**CLIC1 – Chloride intracellular channel protein in Canis lupus [F1PKI4]**

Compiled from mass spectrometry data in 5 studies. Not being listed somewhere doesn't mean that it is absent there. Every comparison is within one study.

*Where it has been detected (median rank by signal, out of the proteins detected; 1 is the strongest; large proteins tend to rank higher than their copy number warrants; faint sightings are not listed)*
mammary tumor	rank 370 of 2000 (1 study)
MDCK cells (Canis lupus familiaris with Influenza A virus)	rank 310 of 1300 (1 study)
SI-6 cells (Canis lupus familiaris with Influenza A virus)	rank 340 of 1300 (1 study)
cerebrospinal fluid	rank 600 of 1000 (1 study)

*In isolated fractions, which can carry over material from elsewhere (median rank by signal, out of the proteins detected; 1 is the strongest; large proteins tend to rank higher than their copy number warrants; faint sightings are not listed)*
distal colon, mucus	rank 180 of 3600 (1 study)
jejunum, mucus	rank 190 of 3500 (1 study)
ileum, mucus	rank 190 of 3100 (1 study)
proximal colon, mucus	rank 200 of 3200 (1 study)
duodenum, mucus	rank 230 of 3300 (1 study)
dog uterine stromal cells, extracellular vesicles	rank 260 of 2200 (1 study)
cecum, mucus	rank 420 of 2700 (1 study)
cerebrospinal fluid, extracellular vesicles	rank 320 of 1300 (1 study)

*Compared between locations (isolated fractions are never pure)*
pooled cerebrospinal fluid from dogs; SEC fraction 3 (EV-enriched) vs intact CSF: 8-fold higher (n=3)
pooled cerebrospinal fluid from dogs; SEC fraction 3 vs SEC fraction 4: 10-fold higher (n=3)
pooled cerebrospinal fluid from dogs; SEC fraction 3 vs SEC fraction 5: 5.6-fold higher (n=3)